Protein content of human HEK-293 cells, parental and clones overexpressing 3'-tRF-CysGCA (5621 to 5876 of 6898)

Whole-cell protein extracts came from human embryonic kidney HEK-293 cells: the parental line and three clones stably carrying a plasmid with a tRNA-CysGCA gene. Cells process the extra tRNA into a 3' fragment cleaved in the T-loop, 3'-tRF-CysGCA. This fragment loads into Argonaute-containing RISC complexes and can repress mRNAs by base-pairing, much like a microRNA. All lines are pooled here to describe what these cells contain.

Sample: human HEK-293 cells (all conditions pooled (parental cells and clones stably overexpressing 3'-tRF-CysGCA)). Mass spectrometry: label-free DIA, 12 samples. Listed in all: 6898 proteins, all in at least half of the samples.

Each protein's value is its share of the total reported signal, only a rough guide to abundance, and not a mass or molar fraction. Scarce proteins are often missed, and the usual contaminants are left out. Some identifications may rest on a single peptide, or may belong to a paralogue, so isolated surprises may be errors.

5621. DOP1B – Protein DOP1B [Q9Y3R5] | 14 ppm
5622. FBXW9 – F-box/WD repeat-containing protein 9 [Q5XUX1] | 14 ppm
5623. LMBRD1 – Lysosomal cobalamin transport escort protein LMBD1 [Q9NUN5] | 14 ppm
5624. NUDT9 – ADP-ribose pyrophosphatase, mitochondrial [Q9BW91] | 14 ppm
5625. PDE3B – cGMP-inhibited 3',5'-cyclic phosphodiesterase 3B [Q13370] | 14 ppm
5626. NMT2 – Glycylpeptide N-tetradecanoyltransferase 2 [O60551] | 14 ppm
5627. YIPF5 – Protein YIPF5 [Q969M3] | 14 ppm
5628. XPA – DNA repair protein complementing XP-A cells [P23025] | 14 ppm
5629. PCGF6 – Polycomb group RING finger protein 6 [Q9BYE7] | 14 ppm, detected in 11 of 12
5630. CCDC9 – Coiled-coil domain-containing protein 9 [Q9Y3X0] | 14 ppm
5631. SLC39A7 – Zinc transporter SLC39A7 [Q92504] | 14 ppm
5632. PTPN12 – Tyrosine-protein phosphatase non-receptor type 12 [Q05209] | 14 ppm
5633. DIPK1B – Divergent protein kinase domain 1B [Q5VUD6] | 14 ppm
5634. SLC25A46 – Mitochondrial outer membrane protein SLC25A46 [Q96AG3] | 14 ppm
5635. THAP11 – THAP domain-containing protein 11 [Q96EK4] | 14 ppm
5636. BTN2A1 – Butyrophilin subfamily 2 member A1 [Q7KYR7] | 14 ppm
5637. CDAN1 – Codanin-1 [Q8IWY9] | 14 ppm
5638. MRPL20 – Large ribosomal subunit protein bL20m [Q9BYC9] | 14 ppm
5639. GDAP2 – Ganglioside-induced differentiation-associated protein 2 [Q9NXN4] | 14 ppm
5640. FOXP4 – Forkhead box protein P4 [Q8IVH2] | 14 ppm
5641. PAN3 – PAN2-PAN3 deadenylation complex subunit PAN3 [Q58A45] | 14 ppm
5642. PHLDB2 – Pleckstrin homology-like domain family B member 2 [Q86SQ0] | 14 ppm
5643. FURIN – Furin [P09958] | 14 ppm
5644. AP1S3 – AP-1 complex subunit sigma-3 [Q96PC3] | 14 ppm, detected in 9 of 12
5645. GJA1 – Gap junction alpha-1 protein [P17302] | 14 ppm
5646. SPINT2 – Kunitz-type protease inhibitor 2 [O43291] | 14 ppm
5647. CAPG – Macrophage-capping protein [P40121] | 14 ppm, detected in 10 of 12
5648. WASF1 – Actin-binding protein WASF1 [Q92558] | 14 ppm
5649. CBX4 – E3 SUMO-protein ligase CBX4 [O00257] | 14 ppm
5650. NDUFAF5 – Arginine-hydroxylase NDUFAF5, mitochondrial [Q5TEU4] | 14 ppm
5651. ELP4 – Elongator complex protein 4 [Q96EB1] | 14 ppm
5652. WDR89 – WD repeat-containing protein 89 [Q96FK6] | 14 ppm
5653. GRK6 – G protein-coupled receptor kinase 6 [P43250] | 14 ppm
5654. DCTN5 – Dynactin subunit 5 [Q9BTE1] | 14 ppm
5655. TGFB1 – Transforming growth factor beta-1 proprotein [P01137] | 14 ppm
5656. COMMD7 – COMM domain-containing protein 7 [Q86VX2] | 14 ppm
5657. MAPT – Microtubule-associated protein tau [P10636] | 14 ppm
5658. ZMIZ1/ZMIZ2 – Zinc finger MIZ domain-containing protein 1 [Q9ULJ6] | 14 ppm
5659. SMARCAL1 – SWI/SNF-related matrix-associated actin-dependent regulator of chromatin subfamily A-like protein 1 [Q9NZC9] | 14 ppm
5660. FADS2 – Acyl-CoA 6-desaturase [O95864] | 14 ppm
5661. FOXK2 – Forkhead box protein K2 [Q01167] | 14 ppm
5662. WDR7 – WD repeat-containing protein 7 [Q9Y4E6] | 14 ppm
5663. PIK3R2 – Phosphatidylinositol 3-kinase regulatory subunit beta [O00459] | 14 ppm
5664. ZNF281 – Zinc finger protein 281 [Q9Y2X9] | 14 ppm
5665. TSC1 – Hamartin [Q92574] | 14 ppm
5666. ARHGAP10 – Rho GTPase-activating protein 10 [A1A4S6] | 14 ppm
5667. DVL3 – Segment polarity protein dishevelled homolog DVL-3 [Q92997] | 14 ppm
5668. HAUS1 – HAUS augmin-like complex subunit 1 [Q96CS2] | 14 ppm
5669. LDAH – Lipid droplet-associated hydrolase [Q9H6V9] | 14 ppm
5670. ERBB2 – Receptor tyrosine-protein kinase erbB-2 [P04626] | 14 ppm
5671. ARL5B/ARL5A – ADP-ribosylation factor-like protein 5B [Q96KC2] | 14 ppm, detected in 11 of 12
5672. KCTD9 – BTB/POZ domain-containing protein KCTD9 [Q7L273] | 14 ppm, detected in 11 of 12
5673. MTHFSD – Methenyltetrahydrofolate synthase domain-containing protein [Q2M296] | 14 ppm
5674. GARRE1 – Granule associated Rac and RHOG effector protein 1 [O15063] | 14 ppm
5675. VPS37A – Vacuolar protein sorting-associated protein 37A [Q8NEZ2] | 14 ppm
5676. CHCHD7 – Coiled-coil-helix-coiled-coil-helix domain-containing protein 7 [Q9BUK0] | 14 ppm
5677. HOXA11 – Homeobox protein Hox-A11 [P31270] | 14 ppm, detected in 11 of 12
5678. FBXO17 – F-box only protein 17 [Q96EF6] | 14 ppm
5679. CYP20A1 – Cytochrome P450 20A1 [Q6UW02] | 14 ppm
5680. CELSR1 – Cadherin EGF LAG seven-pass G-type receptor 1 [Q9NYQ6] | 14 ppm
5681. IRAK4 – Interleukin-1 receptor-associated kinase 4 [Q9NWZ3] | 14 ppm
5682. CENPM – Centromere protein M [Q9NSP4] | 14 ppm
5683. MLLT10 – Protein AF-10 [P55197] | 14 ppm, detected in 10 of 12
5684. CLCN3 – H(+)/Cl(-) exchange transporter 3 [P51790] | 14 ppm, detected in 11 of 12
5685. FOXRED2 – FAD-dependent oxidoreductase domain-containing protein 2 [Q8IWF2] | 14 ppm
5686. RAB28 – Ras-related protein Rab-28 [P51157] | 14 ppm
5687. MAN1A2 – Mannosyl-oligosaccharide 1,2-alpha-mannosidase IB [O60476] | 14 ppm
5688. RAB5IF – GEL complex subunit OPTI [Q9BUV8] | 14 ppm
5689. BAD – Bcl2-associated agonist of cell death [Q92934] | 14 ppm
5690. ATRN – Attractin [O75882] | 14 ppm
5691. PRR11 – Proline-rich protein 11 [Q96HE9] | 14 ppm
5692. NHSL1 – NHS-like protein 1 [Q5SYE7] | 14 ppm
5693. MCRIP1 – Mapk-regulated corepressor-interacting protein 1 [C9JLW8] | 14 ppm
5694. TAF5L – TAF5-like RNA polymerase II p300/CBP-associated factor-associated factor 65 kDa subunit 5L [O75529] | 14 ppm
5695. BCAP29 – B-cell receptor-associated protein 29 [Q9UHQ4] | 14 ppm
5696. INO80C – INO80 complex subunit C [Q6PI98] | 14 ppm
5697. MRPL34 – Large ribosomal subunit protein bL34m [Q9BQ48] | 14 ppm
5698. FPGT – Fucose-1-phosphate guanylyltransferase [O14772] | 14 ppm
5699. EFNB1 – Ephrin-B1 [P98172] | 14 ppm, detected in 11 of 12
5700. CALCOCO2 – Calcium-binding and coiled-coil domain-containing protein 2 [Q13137] | 14 ppm
5701. RAPGEF1 – Rap guanine nucleotide exchange factor 1 [Q13905] | 14 ppm
5702. BRIP1 – Fanconi anemia group J protein [Q9BX63] | 14 ppm
5703. ALKBH6 – Probable RNA/DNA demethylase ALKBH6 [Q3KRA9] | 14 ppm
5704. PON1 – Serum paraoxonase/arylesterase 1 [P27169] | 14 ppm, detected in 10 of 12
5705. SYF2 – Pre-mRNA-splicing factor SYF2 [O95926] | 14 ppm
5706. ATP7A – Copper-transporting ATPase 1 [Q04656] | 14 ppm
5707. INPP1 – Inositol polyphosphate 1-phosphatase [P49441] | 14 ppm
5708. RBM34 – RNA-binding protein 34 [P42696] | 14 ppm
5709. BET1L – BET1-like protein [Q9NYM9] | 14 ppm
5710. KIAA0319L – Dyslexia-associated protein KIAA0319-like protein [Q8IZA0] | 14 ppm
5711. REL – Proto-oncogene c-Rel [Q04864] | 14 ppm
5712. ITM2B – Integral membrane protein 2B [Q9Y287] | 14 ppm
5713. ACOT2 – Acyl-coenzyme A thioesterase 2, mitochondrial [P49753] | 14 ppm
5714. TMEM126B – Complex I assembly factor TMEM126B, mitochondrial [Q8IUX1] | 14 ppm
5715. PTBP2 – Polypyrimidine tract-binding protein 2 [Q9UKA9] | 14 ppm
5716. DTX3L – E3 ubiquitin-protein ligase DTX3L [Q8TDB6] | 14 ppm
5717. ARHGEF10 – Rho guanine nucleotide exchange factor 10 [O15013] | 14 ppm
5718. ANO1 – Anoctamin-1 [Q5XXA6] | 14 ppm, detected in 10 of 12
5719. RAB3A – Ras-related protein Rab-3A [P20336] | 14 ppm
5720. PIP4P2 – Type 2 phosphatidylinositol 4,5-bisphosphate 4-phosphatase [Q8N4L2] | 14 ppm
5721. E2F2/E2F3 – Transcription factor E2F2 [Q14209] | 14 ppm
5722. SIX4 – Homeobox protein SIX4 [Q9UIU6] | 14 ppm
5723. GLIPR2 – Golgi-associated plant pathogenesis-related protein 1 [Q9H4G4] | 14 ppm
5724. IP6K1 – Inositol hexakisphosphate kinase 1 [Q92551] | 14 ppm
5725. TTC39C – Tetratricopeptide repeat protein 39C [Q8N584] | 14 ppm
5726. TMEM102 – Transmembrane protein 102 [Q8N9M5] | 13 ppm
5727. CCDC167 – Coiled-coil domain-containing protein 167 [Q9P0B6] | 13 ppm, detected in 7 of 12
5728. OFD1 – Centriole and centriolar satellite protein OFD1 [O75665] | 13 ppm
5729. TMEM63B – Mechanosensitive cation channel TMEM63B [Q5T3F8] | 13 ppm
5730. FGD4 – FYVE, RhoGEF and PH domain-containing protein 4 [Q96M96] | 13 ppm
5731. CENPE – Centromere-associated protein E [Q02224] | 13 ppm
5732. TAF8 – Transcription initiation factor TFIID subunit 8 [Q7Z7C8] | 13 ppm
5733. RECQL4 – ATP-dependent DNA helicase Q4 [O94761] | 13 ppm
5734. NCOR2 – Nuclear receptor corepressor 2 [Q9Y618] | 13 ppm
5735. CCDC90B – Coiled-coil domain-containing protein 90B, mitochondrial [Q9GZT6] | 13 ppm
5736. FAM120C – Constitutive coactivator of PPAR-gamma-like protein 2 [Q9NX05] | 13 ppm
5737. CKS1B – Cyclin-dependent kinases regulatory subunit 1 [P61024] | 13 ppm
5738. FAM234A – Protein FAM234A [Q9H0X4] | 13 ppm
5739. SKA1 – SKA complex subunit 1 [Q96BD8] | 13 ppm
5740. NOC3L – Nucleolar complex protein 3 homolog [Q8WTT2] | 13 ppm, detected in 10 of 12
5741. RAB4B – Ras-related protein Rab-4B [P61018] | 13 ppm, detected in 11 of 12
5742. AGAP3 – Arf-GAP with GTPase, ANK repeat and PH domain-containing protein 3 [Q96P47] | 13 ppm
5743. FLCN – Folliculin [Q8NFG4] | 13 ppm
5744. MAP2K5 – Dual specificity mitogen-activated protein kinase kinase 5 [Q13163] | 13 ppm
5745. MTG1 – Mitochondrial ribosome-associated GTPase 1 [Q9BT17] | 13 ppm
5746. CLK2 – Dual specificity protein kinase CLK2 [P49760] | 13 ppm
5747. ZMIZ2 – Zinc finger MIZ domain-containing protein 2 [Q8NF64] | 13 ppm
5748. PLEKHF2 – Pleckstrin homology domain-containing family F member 2 [Q9H8W4] | 13 ppm
5749. ZDHHC17/ZDHHC13 – Palmitoyltransferase ZDHHC17 [Q8IUH5] | 13 ppm, detected in 7 of 12
5750. WWC2 – Protein WWC2 [Q6AWC2] | 13 ppm
5751. MSL1 – Male-specific lethal 1 homolog [Q68DK7] | 13 ppm
5752. TANGO6 – Transport and Golgi organization protein 6 homolog [Q9C0B7] | 13 ppm
5753. SELENOH – Selenoprotein H [Q8IZQ5] | 13 ppm
5754. PIMREG – Protein PIMREG [Q9BSJ6] | 13 ppm
5755. TRIM14 – Tripartite motif-containing protein 14 [Q14142] | 13 ppm, detected in 11 of 12
5756. MRS2 – Magnesium transporter MRS2 homolog, mitochondrial [Q9HD23] | 13 ppm
5757. PTPRK – Receptor-type tyrosine-protein phosphatase kappa [Q15262] | 13 ppm
5758. MZT2A/MZT2B – Mitotic-spindle organizing protein 2A [Q6P582] | 13 ppm
5759. ESRP2 – Epithelial splicing regulatory protein 2 [Q9H6T0] | 13 ppm
5760. FAM83B – Protein FAM83B [Q5T0W9] | 13 ppm
5761. ANGEL1 – Protein angel homolog 1 [Q9UNK9] | 13 ppm
5762. LRRC8E – Volume-regulated anion channel subunit LRRC8E [Q6NSJ5] | 13 ppm
5763. ASPM – Abnormal spindle-like microcephaly-associated protein [Q8IZT6] | 13 ppm
5764. DDHD2 – Triacylglycerol hydrolase DDHD2 [O94830] | 13 ppm
5765. C19orf53 – Leydig cell tumor 10 kDa protein homolog [Q9UNZ5] | 13 ppm
5766. DONSON – Protein downstream neighbor of Son [Q9NYP3] | 13 ppm
5767. DENND4A – C-myc promoter-binding protein [Q7Z401] | 13 ppm
5768. ZC2HC1A – Zinc finger C2HC domain-containing protein 1A [Q96GY0] | 13 ppm
5769. CUEDC2 – CUE domain-containing protein 2 [Q9H467] | 13 ppm
5770. RSPRY1 – RING finger and SPRY domain-containing protein 1 [Q96DX4] | 13 ppm
5771. PHACTR4 – Phosphatase and actin regulator 4 [Q8IZ21] | 13 ppm
5772. TM2D2 – TM2 domain-containing protein 2 [Q9BX73] | 13 ppm
5773. JMY – Junction-mediating and -regulatory protein [Q8N9B5] | 13 ppm
5774. NADSYN1 – Glutamine-dependent NAD(+) synthetase [Q6IA69] | 13 ppm
5775. TRIP10 – Cdc42-interacting protein 4 [Q15642] | 13 ppm
5776. SCOC – Short coiled-coil protein [Q9UIL1] | 13 ppm
5777. PLEKHF1 – Pleckstrin homology domain-containing family F member 1 [Q96S99] | 13 ppm
5778. APTX – Aprataxin [Q7Z2E3] | 13 ppm
5779. NFATC4 – Nuclear factor of activated T-cells, cytoplasmic 4 [Q14934] | 13 ppm
5780. TMEM141 – Transmembrane protein 141 [Q96I45] | 13 ppm
5781. UBXN8 – UBX domain-containing protein 8 [O00124] | 13 ppm
5782. BCAR1 – Breast cancer anti-estrogen resistance protein 1 [P56945] | 13 ppm
5783. MYO19 – Unconventional myosin-XIX [Q96H55] | 13 ppm
5784. ZFAND6 – AN1-type zinc finger protein 6 [Q6FIF0] | 13 ppm
5785. DUSP12 – Dual specificity protein phosphatase 12 [Q9UNI6] | 13 ppm
5786. SIPA1L1 – Signal-induced proliferation-associated 1-like protein 1 [O43166] | 13 ppm
5787. TLE4 – Transducin-like enhancer protein 4 [Q04727] | 13 ppm
5788. USP32/USP6 – Ubiquitin carboxyl-terminal hydrolase 32 [Q8NFA0] | 13 ppm
5789. RIOK2 – Serine/threonine-protein kinase RIO2 [Q9BVS4] | 13 ppm
5790. PTTG1/PTTG2 – Securin [O95997] | 13 ppm
5791. DSN1 – Kinetochore-associated protein DSN1 homolog [Q9H410] | 13 ppm
5792. SURF6 – Surfeit locus protein 6 [O75683] | 13 ppm
5793. IFT56 – Intraflagellar transport protein 56 [A0AVF1] | 13 ppm
5794. FAM234B – Protein FAM234B [A2RU67] | 13 ppm
5795. TIMM17A – Mitochondrial import inner membrane translocase subunit Tim17-A [Q99595] | 13 ppm
5796. TNRC6A/TNRC6C – Trinucleotide repeat-containing gene 6A protein [Q8NDV7] | 13 ppm
5797. HSF2/HSF1 – Heat shock factor protein 2 [Q03933] | 13 ppm, detected in 11 of 12
5798. ZNF146 – Zinc finger protein OZF [Q15072] | 13 ppm
5799. DCAF16 – DDB1- and CUL4-associated factor 16 [Q9NXF7] | 13 ppm
5800. PINX1 – PIN2/TERF1-interacting telomerase inhibitor 1 [Q96BK5] | 13 ppm
5801. ARMC9 – LisH domain-containing protein ARMC9 [Q7Z3E5] | 13 ppm
5802. OSBPL6 – Oxysterol-binding protein-related protein 6 [Q9BZF3] | 13 ppm
5803. GSKIP – GSK3B-interacting protein [Q9P0R6] | 13 ppm
5804. FOXP1 – Forkhead box protein P1 [Q9H334] | 13 ppm
5805. RPAP2 – Putative RNA polymerase II subunit B1 CTD phosphatase RPAP2 [Q8IXW5] | 13 ppm
5806. LRRFIP2 – Leucine-rich repeat flightless-interacting protein 2 [Q9Y608] | 13 ppm
5807. SIPA1 – Signal-induced proliferation-associated protein 1 [Q96FS4] | 13 ppm
5808. UIMC1 – BRCA1-A complex subunit RAP80 [Q96RL1] | 13 ppm
5809. MLST8 – Target of rapamycin complex subunit LST8 [Q9BVC4] | 13 ppm
5810. STIM2 – Stromal interaction molecule 2 [Q9P246] | 13 ppm, detected in 10 of 12
5811. ITGA3 – Integrin alpha-3 [P26006] | 13 ppm
5812. PPP3R1 – Calcineurin subunit B type 1 [P63098] | 13 ppm
5813. TNFAIP8 – Tumor necrosis factor alpha-induced protein 8 [O95379] | 13 ppm
5814. SYNJ1 – Synaptojanin-1 [O43426] | 12 ppm
5815. STS – Steryl-sulfatase [P08842] | 12 ppm, detected in 11 of 12
5816. CEP112 – Centrosomal protein of 112 kDa [Q8N8E3] | 12 ppm, detected in 11 of 12
5817. EBAG9 – Receptor-binding cancer antigen expressed on SiSo cells [O00559] | 12 ppm
5818. LYSMD2 – LysM and putative peptidoglycan-binding domain-containing protein 2 [Q8IV50] | 12 ppm
5819. SUSD5 – Sushi domain-containing protein 5 [O60279] | 12 ppm, detected in 11 of 12
5820. ACAD10 – Acyl-CoA dehydrogenase family member 10 [Q6JQN1] | 12 ppm
5821. GORASP1 – Golgi reassembly-stacking protein 1 [Q9BQQ3] | 12 ppm
5822. ZNRF2 – E3 ubiquitin-protein ligase ZNRF2 [Q8NHG8] | 12 ppm
5823. SOX2 – Transcription factor SOX-2 [P48431] | 12 ppm
5824. TM2D3 – TM2 domain-containing protein 3 [Q9BRN9] | 12 ppm
5825. DGUOK – Deoxyguanosine kinase, mitochondrial [Q16854] | 12 ppm
5826. CNN1 – Calponin-1 [P51911] | 12 ppm
5827. MAP3K2/MAP3K3 – Mitogen-activated protein kinase kinase kinase 2 [Q9Y2U5] | 12 ppm
5828. GPALPP1 – GPALPP motifs-containing protein 1 [Q8IXQ4] | 12 ppm
5829. PTP4A2 – Protein tyrosine phosphatase type IVA 2 [Q12974] | 12 ppm
5830. HPS6 – BLOC-2 complex member HPS6 [Q86YV9] | 12 ppm
5831. COX18 – Cytochrome c oxidase assembly protein COX18, mitochondrial [Q8N8Q8] | 12 ppm
5832. EEF1AKMT4 – EEF1A lysine methyltransferase 4 [P0DPD7] | 12 ppm
5833. CAMK4 – Calcium/calmodulin-dependent protein kinase type IV [Q16566] | 12 ppm
5834. CYP4X1 – Cytochrome P450 4X1 [Q8N118] | 12 ppm, detected in 11 of 12
5835. TMEM168 – Transmembrane protein 168 [Q9H0V1] | 12 ppm
5836. DIPK2A – Divergent protein kinase domain 2A [Q8NDZ4] | 12 ppm
5837. HJURP – Holliday junction recognition protein [Q8NCD3] | 12 ppm, detected in 10 of 12
5838. TPGS1 – Tubulin polyglutamylase complex subunit 1 [Q6ZTW0] | 12 ppm
5839. SENP2 – Sentrin-specific protease 2 [Q9HC62] | 12 ppm
5840. CENPK – Centromere protein K [Q9BS16] | 12 ppm
5841. RNF185 – E3 ubiquitin-protein ligase RNF185 [Q96GF1] | 12 ppm
5842. FER/FES – Tyrosine-protein kinase Fer [P16591] | 12 ppm
5843. TLX1 – T-cell leukemia homeobox protein 1 [P31314] | 12 ppm, detected in 10 of 12
5844. SYNJ2 – Synaptojanin-2 [O15056] | 12 ppm
5845. ANKRD54 – Ankyrin repeat domain-containing protein 54 [Q6NXT1] | 12 ppm
5846. CALHM5 – Calcium homeostasis modulator protein 5 [Q8N5C1] | 12 ppm
5847. HOXA5 – Homeobox protein Hox-A5 [P20719] | 12 ppm
5848. CAMKK2 – Calcium/calmodulin-dependent protein kinase kinase 2 [Q96RR4] | 12 ppm, detected in 10 of 12
5849. ELP6 – Elongator complex protein 6 [Q0PNE2] | 12 ppm
5850. ARMH3 – Armadillo-like helical domain-containing protein 3 [Q5T2E6] | 12 ppm
5851. LMTK2 – Serine/threonine-protein kinase LMTK2 [Q8IWU2] | 12 ppm
5852. DGKH – Diacylglycerol kinase eta [Q86XP1] | 12 ppm
5853. ARVCF – Splicing regulator ARVCF [O00192] | 12 ppm
5854. PLEK2 – Pleckstrin-2 [Q9NYT0] | 12 ppm, detected in 9 of 12
5855. ANO10 – Anoctamin-10 [Q9NW15] | 12 ppm
5856. SMDT1 – Essential MCU regulator, mitochondrial [Q9H4I9] | 12 ppm
5857. DHRSX – Polyprenol dehydrogenase [Q8N5I4] | 12 ppm
5858. GEMIN8 – Gem-associated protein 8 [Q9NWZ8] | 12 ppm
5859. TCF7L2/LEF1/TCF7 – Transcription factor 7-like 2 [Q9NQB0] | 12 ppm
5860. HES1 – Transcription factor HES-1 [Q14469] | 12 ppm
5861. GCC1 – GRIP and coiled-coil domain-containing protein 1 [Q96CN9] | 12 ppm
5862. CEP55 – Centrosomal protein of 55 kDa [Q53EZ4] | 12 ppm
5863. DLGAP4 – Disks large-associated protein 4 [Q9Y2H0] | 12 ppm
5864. COX16 – Cytochrome c oxidase assembly protein COX16 homolog, mitochondrial [Q9P0S2] | 12 ppm
5865. MNAT1 – CDK-activating kinase assembly factor MAT1 [P51948] | 12 ppm
5866. APBB2/APBB1 – Amyloid beta precursor protein binding family B member 2 [Q92870] | 12 ppm
5867. RAPH1 – Ras-associated and pleckstrin homology domains-containing protein 1 [Q70E73] | 12 ppm
5868. TAF10 – Transcription initiation factor TFIID subunit 10 [Q12962] | 12 ppm
5869. ATG101 – Autophagy-related protein 101 [Q9BSB4] | 12 ppm
5870. EDIL3 – EGF-like repeat and discoidin I-like domain-containing protein 3 [O43854] | 12 ppm
5871. RASSF2 – Ras association domain-containing protein 2 [P50749] | 12 ppm
5872. WDR24 – GATOR2 complex protein WDR24 [Q96S15] | 12 ppm
5873. ARB2A – Cotranscriptional regulator ARB2A [Q8WUF8] | 12 ppm
5874. MANEAL – Glycoprotein endo-alpha-1,2-mannosidase-like protein [Q5VSG8] | 12 ppm
5875. SETX – Probable helicase senataxin [Q7Z333] | 12 ppm
5876. PDP1 – [Pyruvate dehydrogenase [acetyl-transferring]]-phosphatase 1, mitochondrial [Q9P0J1] | 12 ppm